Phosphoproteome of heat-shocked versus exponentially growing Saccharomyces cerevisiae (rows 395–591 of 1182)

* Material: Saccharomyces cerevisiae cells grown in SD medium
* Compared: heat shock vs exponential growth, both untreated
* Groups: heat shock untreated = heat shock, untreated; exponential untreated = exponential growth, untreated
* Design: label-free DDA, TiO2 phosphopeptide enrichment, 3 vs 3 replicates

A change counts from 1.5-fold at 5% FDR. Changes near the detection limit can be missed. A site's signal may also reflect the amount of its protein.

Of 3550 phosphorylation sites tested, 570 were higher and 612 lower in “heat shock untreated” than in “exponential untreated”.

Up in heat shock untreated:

| Gene name | Site | Accession | Protein name | Fold | Consistent replicates |
| --- | --- | --- | --- | --- | --- |
| YDR239C | T724 | Q03780 | Uncharacterized protein YDR239C | 4.5-fold | 3/3 |
| SRO9 | S433 | P25567 | RNA-binding protein SRO9 | 4.5-fold | 3/3 |
| SIP1 | S497 | P32578 | SNF1 protein kinase subunit beta-1 | 4.5-fold | 3/3 |
| HAL5 | S273 | P38970 | Serine/threonine-protein kinase HAL5 | 4.4-fold | 3/3 |
| CIN5 | S89 | P40917 | AP-1-like transcription factor YAP4 | 4.4-fold | 2/2 |
| SUI2 | S52 | P20459 | Eukaryotic translation initiation factor 2 subunit alpha | 4.4-fold | 3/3 |
| NVJ2 | S646 | Q06833 | Nucleus-vacuole junction protein 2 | 4.4-fold | 3/3 |
| CHD1 | S1339 | P32657 | Chromo domain-containing protein 1 | 4.4-fold | 3/3 |
| CYR1 | S497 | P08678 | Adenylate cyclase | 4.4-fold | 3/3 |
| YNL115C | S22 | P53925 | Uncharacterized vacuolar membrane protein YNL115C | 4.3-fold | 3/3 |
| CYS4 | S452 | P32582 | Cystathionine beta-synthase | 4.3-fold | 3/3 |
| DDC1 | S213 | Q08949 | DNA damage checkpoint protein 1 | 4.3-fold | 3/3 |
| DUS3 | T237 | Q06053 | tRNA-dihydrouridine(47) synthase [NAD(P)(+)] | 4.3-fold | 3/3 |
| DED1 | S535 | P06634 | ATP-dependent RNA helicase DED1 | 4.2-fold | 3/3 |
| PCL7 | S31 | P40186 | PHO85 cyclin-7 | 4.2-fold | 3/3 |
| HXT7 | T556 | P39004 | High-affinity hexose transporter HXT7 | 4.2-fold | 3/3 |
| VSB1 | S149 | P53273 | Vacuolar basic amino acid transporter VSB1 | 4.2-fold | 3/3 |
| HAL5 | S275 | P38970 | Serine/threonine-protein kinase HAL5 | 4.2-fold | 3/3 |
| PIN4 | S189 | P34217 | RNA-binding protein PIN4 | 4.1-fold | 3/3 |
| ARB1 | S43 | P40024 | ABC transporter ATP-binding protein ARB1 | 4.1-fold | 3/3 |
| DOA4 | T502 | P32571 | Ubiquitin carboxyl-terminal hydrolase 4 | 4.1-fold | 3/3 |
| TSL1 | S147 | P38427 | Trehalose synthase complex regulatory subunit TSL1 | 4.1-fold | 3/3 |
| CYK3 | S351 | Q07533 | Cytokinesis protein 3 | 4.1-fold | 3/3 |
| MLP1 | T337 | Q02455 | Protein MLP1 | 4-fold | 3/3 |
| APL3 | T727 | P38065 | AP-2 complex subunit alpha | 4-fold | 3/3 |
| EFT1 | T763 | P32324 | Elongation factor 2 | 4-fold | 3/3 |
| NEW1 | S1146 | Q08972 | [NU+] prion formation protein 1 | 4-fold | 3/3 |
| PKH3 | S680 | Q03306 | Serine/threonine-protein kinase PKH3 | 4-fold | 2/2 |
| MPP6 | S150 | P53725 | M-phase phosphoprotein 6 homolog | 4-fold | 2/2 |
| SRP68 | S572 | P38687 | Signal recognition particle subunit SRP68 | 3.9-fold | 3/3 |
| HBT1 | S303 | Q07653 | Protein HBT1 | 3.9-fold | 3/3 |
| YGR250C | T486 | P53316 | Uncharacterized RNA-binding protein YGR250C | 3.9-fold | 3/3 |
| NPL3 | S212 | Q01560 | Serine/arginine (SR)-type shuttling mRNA binding protein NPL3 | 3.9-fold | 3/3 |
| BNI4 | S570 | P53858 | Protein BNI4 | 3.9-fold | 3/3 |
| FLC2 | S643 | P39719 | Flavin carrier protein 2 | 3.9-fold | 3/3 |
| CHS1 | S35 | P08004 | Chitin synthase 1 | 3.8-fold | 3/3 |
| SSL1 | S7 | Q04673 | General transcription and DNA repair factor IIH subunit SSL1 | 3.8-fold | 3/3 |
| YEF3 | S1039 | P16521 | Elongation factor 3A | 3.8-fold | 3/3 |
| NGL2 | S377 | Q03264 | RNA exonuclease NGL2 | 3.8-fold | 3/3 |
| ESC1 | S918 | Q03661 | Silent chromatin protein ESC1 | 3.8-fold | 3/3 |
| BNI4 | S281 | P53858 | Protein BNI4 | 3.7-fold | 3/3 |
| KIC1 | S735 | P38692 | Serine/threonine-protein kinase KIC1 | 3.7-fold | 3/3 |
| FAR11 | S527 | P53917 | Factor arrest protein 11 | 3.7-fold | 3/3 |
| GUA1 | S124 | P38625 | GMP synthase [glutamine-hydrolyzing] | 3.7-fold | 3/3 |
| YRO2 | S297 | P38079 | Protein YRO2 | 3.7-fold | 3/3 |
| NPA3 | S372 | P47122 | GPN-loop GTPase 1 | 3.7-fold | 2/2 |
| UBX7 | S352 | P38349 | UBX domain-containing protein 7 | 3.7-fold | 2/2 |
| YSP2 | S597 | Q06681 | Membrane-anchored lipid-binding protein YSP2 | 3.6-fold | 3/3 |
| YEF3 | S1040 | P16521 | Elongation factor 3A | 3.6-fold | 3/3 |

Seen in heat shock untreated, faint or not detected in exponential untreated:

| Gene | Site | Accession | Protein | Replicates detected |
| --- | --- | --- | --- | --- |
| YML119W | S72 | Q03208 | Uncharacterized protein YML119W | 3/3 |
| VNX1 | T29 | P42839 | Low affinity vacuolar monovalent cation/H(+) antiporter | 3/3 |
| SSE1 | S32 | P32589 | Heat shock protein homolog SSE1 | 3/3 |
| SBP1 | T91 | P10080 | Single-stranded nucleic acid-binding protein | 3/3 |
| CPR1 | S142 | P14832 | Peptidyl-prolyl cis-trans isomerase | 3/3 |
| SFK1 | S101 | P35735 | Protein SFK1 | 3/3 |
| PKH3 | S712 | Q03306 | Serine/threonine-protein kinase PKH3 | 3/3 |
| BCP1 | T205 | Q06338 | Protein BCP1 | 3/3 |
| PUF4 | S285 | P25339 | Pumilio homology domain family member 4 | 3/3 |
| SKI7 | S88 and/or S90 | Q08491 | Superkiller protein 7 | 3/3 |
| RLP7 | T120 | P40693 | Ribosome biogenesis protein RLP7 | 3/3 |
| YPQ1 | S147 | Q12010 | Vacuolar lysine transporter YPQ1 | 3/3 |
| LSB3 | S435 | P43603 | LAS seventeen-binding protein 3 | 3/3 |
| MXR1 | S124 | P40029 | Peptide methionine sulfoxide reductase | 3/3 |
| YET3 | S197 | Q07451 | Endoplasmic reticulum transmembrane protein 3 | 3/3 |
| RPA190 | S889 | P10964 | DNA-directed RNA polymerase I subunit RPA190 | 3/3 |
| ROM2 | T216 | P51862 | RHO1 GDP-GTP exchange protein 2 | 3/3 |
| SLG1 | S319 | P54867 | Protein SLG1 | 3/3 |
| PXL1 | T301 | P36166 | Paxillin-like protein 1 | 3/3 |
| UGX2 | S210 | P32772 | Protein UGX2 | 3/3 |
| UGP1 | S79 | P32861 | UTP--glucose-1-phosphate uridylyltransferase | 3/3 |
| TIF4631 | T183 | P39935 | Eukaryotic initiation factor 4F subunit p150 | 3/3 |
| SMY2 | S347 | P32909 | Protein SMY2 | 3/3 |
| TPM1 | S136 | P17536 | Tropomyosin-1 | 3/3 |
| YEL043W | S582 | P32618 | Uncharacterized protein YEL043W | 3/3 |
| CYS4 | T128 | P32582 | Cystathionine beta-synthase | 3/3 |
| NPR1 | S141 | P22211 | Nitrogen permease reactivator protein | 3/3 |
| CYK3 | S313 | Q07533 | Cytokinesis protein 3 | 3/3 |
| IML2 | S265 | P47031 | Inclusion body clearance protein IML2 | 3/3 |
| YEF3 | S266 | P16521 | Elongation factor 3A | 3/3 |
| SKG3 | T578 | Q06315 | Protein SKG3 | 3/3 |
| TSL1 | T75 | P38427 | Trehalose synthase complex regulatory subunit TSL1 | 3/3 |
| RRP36 | S41 and/or S42 | Q12481 | rRNA biogenesis protein RRP36 | 3/3 |
| SEG1 | S758 and/or S761 | Q04279 | Eisosome protein SEG1 | 3/3 |
| GIS1 | S696 | Q03833 | Transcriptional activator/repressor GIS1 | 3/3 |
| PAH1 | S818 | P32567 | Phosphatidic acid phosphohydrolase 1 | 3/3 |
| RRP5 | S60 | Q05022 | rRNA biogenesis protein RRP5 | 3/3 |
| EIS1 | S431 | Q05050 | Eisosome protein 1 | 3/3 |
| SUB2 | S13 | Q07478 | ATP-dependent RNA helicase SUB2 | 3/3 |
| DED1 | T330 | P06634 | ATP-dependent RNA helicase DED1 | 3/3 |
| CDC37 | S172 | P06101 | Hsp90 co-chaperone Cdc37 | 3/3 |
| CYR1 | T617 | P08678 | Adenylate cyclase | 3/3 |
| VAC17 | S272 | P25591 | vacuole-related protein 17 | 3/3 |
| BOI1 | T158 | P38041 | BEM1-interacting protein 1 | 3/3 |
| CYR1 | S234 | P08678 | Adenylate cyclase | 3/3 |
| AKL1 | S997 | P38080 | Serine/threonine-protein kinase AKL1 | 3/3 |
| KAR4 | S329 | P25583 | Karyogamy protein KAR4 | 3/3 |
| YPL150W | S7 | Q12152 | Putative serine/threonine-protein kinase YPL150W | 3/3 |
| YIH1 | S198 | P25637 | Protein IMPACT homolog | 3/3 |

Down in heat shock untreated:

| Gene | Residue | Accession | Protein | Fold | Consistent replicates |
| --- | --- | --- | --- | --- | --- |
| HOG1 | T174 | P32485 | Mitogen-activated protein kinase HOG1 | 5.4-fold | 3/3 |
| GEA2 | T313 | P39993 | ARF guanine-nucleotide exchange factor 2 | 5.4-fold | 2/2 |
| INN1 | S392 | P53901 | Ingression protein 1 | 5.3-fold | 3/3 |
| BIR1 | S524 | P47134 | Chromosomal passenger complex protein BIR1 | 5.3-fold | 2/2 |
| NUS1 | S60 | Q12063 | Dehydrodolichyl diphosphate synthase complex subunit NUS1 | 5.3-fold | 3/3 |
| PEX19 | S304 | Q07418 | Peroxisomal membrane protein import receptor PEX19 | 5.3-fold | 2/2 |
| DAM1 | S257 | P53267 | DASH complex subunit DAM1 | 5.3-fold | 2/2 |
| STB3 | S285 | Q12427 | Protein STB3 | 5.3-fold | 3/3 |
| BSP1 | S480 | Q06604 | F-actin capping regulator BSP1 | 5.3-fold | 3/3 |
| GIN4 | S883 | Q12263 | Serine/threonine-protein kinase GIN4 | 5.2-fold | 3/3 |
| EIS1 | S584 | Q05050 | Eisosome protein 1 | 5.2-fold | 3/3 |
| IST1 | S244 | P53843 | Vacuolar protein sorting-associated protein IST1 | 5.1-fold | 3/3 |
| STE20 | T218 | Q03497 | Serine/threonine-protein kinase STE20 | 5-fold | 3/3 |
| AMD1 | S138 | P15274 | AMP deaminase | 5-fold | 2/2 |
| HSF1 | S471 | P10961 | Heat shock transcription factor | 4.9-fold | 3/3 |
| SFB2 | S51 | P53953 | SED5-binding protein 2 | 4.9-fold | 3/3 |
| KEL1 | S94 | P38853 | Kelch repeat-containing protein 1 | 4.8-fold | 3/3 |
| GYP1 | S91 | Q08484 | GTPase-activating protein GYP1 | 4.8-fold | 2/2 |
| PCL6 | S25 | P40038 | PHO85 cyclin-6 | 4.8-fold | 2/2 |
| SMY2 | S602 | P32909 | Protein SMY2 | 4.8-fold | 2/2 |
| SEC31 | S980 | P38968 | Protein transport protein SEC31 | 4.8-fold | 3/3 |
| RFA1 | S178 | P22336 | Replication factor A protein 1 | 4.8-fold | 3/3 |
| ROX1 | S178 | P25042 | Repressor ROX1 | 4.7-fold | 3/3 |
| NSG2 | S90 | P53898 | Protein NSG2 | 4.7-fold | 3/3 |
| BAP2 | S4 | P38084 | Leu/Val/Ile amino-acid permease | 4.7-fold | 3/3 |
| VTC3 | S589 | Q02725 | Vacuolar transporter chaperone 3 complex subunit 3 | 4.7-fold | 3/3 |
| RPA14 | S121 | P50106 | DNA-directed RNA polymerase I subunit RPA14 | 4.7-fold | 3/3 |
| ITR1 | T43 | P30605 | Myo-inositol transporter 1 | 4.7-fold | 3/3 |
| MSG5 | T170 | P38590 | Tyrosine-protein phosphatase MSG5 | 4.7-fold | 2/2 |
| PDS1 | S170 | P40316 | Securin | 4.7-fold | 2/2 |
| YNR061C | T197 | P53747 | Uncharacterized vacuolar membrane protein YNR061C | 4.7-fold | 3/3 |
| YPK9 | S108 | Q12697 | Vacuolar cation-transporting ATPase YPK9 | 4.7-fold | 3/3 |
| SEC4 | S8 | P07560 | Ras-related protein SEC4 | 4.6-fold | 3/3 |
| MSB1 | S816 | P21339 | Morphogenesis-related protein MSB1 | 4.6-fold | 2/2 |
| OSH3 | T603 and/or S608 | P38713 | Oxysterol-binding protein homolog 3 | 4.5-fold | 2/2 |
| STE20 | T573 | Q03497 | Serine/threonine-protein kinase STE20 | 4.5-fold | 3/3 |
| CHS3 | T538 | P29465 | Chitin synthase 3 | 4.5-fold | 3/3 |
| BNI1 | S311 | P41832 | Protein BNI1 | 4.5-fold | 3/3 |
| SLA2 | S308 | P33338 | Protein SLA2 | 4.5-fold | 3/3 |
| ZUO1 | S50 | P32527 | Zuotin | 4.5-fold | 3/3 |
| CDC24 | S100 | P11433 | Cell division control protein 24 | 4.4-fold | 3/3 |
| YPL150W | S444 | Q12152 | Putative serine/threonine-protein kinase YPL150W | 4.4-fold | 3/3 |
| NOT3 | S450 | P06102 | General negative regulator of transcription subunit 3 | 4.4-fold | 2/2 |
| SHP1 | S322 | P34223 | UBX domain-containing protein 1 | 4.4-fold | 3/3 |
| KAR3 | S68 | P17119 | Kinesin-like protein KAR3 | 4.4-fold | 3/3 |
| KEL1 | S67 | P38853 | Kelch repeat-containing protein 1 | 4.4-fold | 3/3 |
| CNM67 | S85 | P53865 | Chaotic nuclear migration protein 67 | 4.3-fold | 3/3 |
| BOI1 | S86 | P38041 | BEM1-interacting protein 1 | 4.3-fold | 3/3 |
| EIS1 | S130 | Q05050 | Eisosome protein 1 | 4.3-fold | 3/3 |
| DUN1 | S141 | P39009 | DNA damage response protein kinase DUN1 | 4.3-fold | 2/2 |

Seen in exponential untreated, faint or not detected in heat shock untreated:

| Gene name | Site | Protein id | Protein name | Replicates detected |
| --- | --- | --- | --- | --- |
| RPL3 | T296 | P14126 | Large ribosomal subunit protein uL3 | 3/3 |
| ASH1 | S452 and/or S455 | P34233 | Transcriptional regulatory protein ASH1 | 3/3 |
| BNI4 | S530 | P53858 | Protein BNI4 | 3/3 |
| KSP1 | S845 | P38691 | Serine/threonine-protein kinase KSP1 | 3/3 |
| CYR1 | S420 | P08678 | Adenylate cyclase | 3/3 |
| BEM2 | S1026 | P39960 | GTPase-activating protein BEM2/IPL2 | 3/3 |
| KIP2 | S69 | P28743 | Kinesin-like protein KIP2 | 3/3 |
| YHR131C | S365 | P38835 | PH domain-containing protein YHR131C | 3/3 |
| BEM3 | S392 | P32873 | GTPase-activating protein BEM3 | 3/3 |
| HCM1 | S61 and/or S66 | P25364 | Forkhead transcription factor HCM1 | 3/3 |
| SWE1 | T367 and/or T373 | P32944 | Mitosis inhibitor protein kinase SWE1 | 3/3 |
| BIR1 | T694 and/or S696 | P47134 | Chromosomal passenger complex protein BIR1 | 3/3 |
| RPS13 | S12 | P05756 | Small ribosomal subunit protein uS15 | 3/3 |
| CLN1 | S506 | P20437 | G1/S-specific cyclin CLN1 | 3/3 |
| YMR124W | S300 | P39523 | Uncharacterized protein YMR124W | 3/3 |
| SGO1 | S421 | Q08490 | Shugoshin | 3/3 |
| ILV5 | S355 | P06168 | Ketol-acid reductoisomerase, mitochondrial | 3/3 |
| FKH2 | S818 | P41813 | Fork head protein homolog 2 | 3/3 |
| JSN1 | S278 | P47135 | Protein JSN1 | 3/3 |
| BRR2 | S403 | P32639 | Pre-mRNA-splicing helicase BRR2 | 3/3 |
| YAK1 | S240 | P14680 | Dual specificity protein kinase YAK1 | 3/3 |
| PSR1 | S57 | Q07800 | Phosphatase PSR1 | 3/3 |
| SQS1 | S105 | P53866 | Protein SQS1 | 3/3 |
| NST1 | T1063 | P53935 | Stress response protein NST1 | 3/3 |
| HCM1 | S65 | P25364 | Forkhead transcription factor HCM1 | 3/3 |
| SNT2 | S641 | P53127 | E3 ubiquitin-protein ligase SNT2 | 3/3 |
| INP2 | S549 | Q03824 | Inheritance of peroxisomes protein 2 | 3/3 |
| YDR341C | S15 | Q05506 | Arginine--tRNA ligase, cytoplasmic | 3/3 |
| BUD4 | S425 | P47136 | Bud site selection protein 4 | 3/3 |
| NUP60 | S70 | P39705 | Nucleoporin NUP60 | 3/3 |
| NUP60 | S78 | P39705 | Nucleoporin NUP60 | 3/3 |
| CIP1 | S287 | Q02606 | Cyclin-dependent kinase inhibitor CIP1 | 3/3 |
| CDC16 | S789 | P09798 | Anaphase-promoting complex subunit CDC16 | 3/3 |
| ALK1 | S440 and/or S443 | P43633 | Serine/threonine-protein kinase Haspin homolog ALK1 | 3/3 |
| NUP60 | S371 and/or S374 | P39705 | Nucleoporin NUP60 | 3/3 |
| NUP2 | S284 | P32499 | Nucleoporin NUP2 | 3/3 |
| HSP10 | S31 | P38910 | 10 kDa heat shock protein, mitochondrial | 3/3 |
| SNQ2 | S86 | P32568 | Protein SNQ2 | 3/3 |
| ERB1 | S23 | Q04660 | Ribosome biogenesis protein ERB1 | 3/3 |
| GAT1 | T369 | P43574 | Transcriptional regulatory protein GAT1 | 3/3 |
| ERG6 | S378 | P25087 | Sterol 24-C-methyltransferase ERG6 | 3/3 |
| COS4 | S16 | P43542 | Protein COS4 | 3/3 |
| HOS4 | T688 | P40480 | Protein HOS4 | 3/3 |
| RTN2 | S227 | Q12443 | Reticulon-like protein 2 | 3/3 |
| NOP13 | S335 | P53883 | Nucleolar protein 13 | 3/3 |
| ARA1 | T151 | P38115 | D-arabinose dehydrogenase [NAD(P)+] heavy chain | 3/3 |
| IQG1 | S365 | Q12280 | Ras GTPase-activating-like protein IQG1 | 3/3 |
| SRP40 | S133 | P32583 | Suppressor protein SRP40 | 3/3 |
| HSP42 | S214 | Q12329 | Heat shock protein 42 | 3/3 |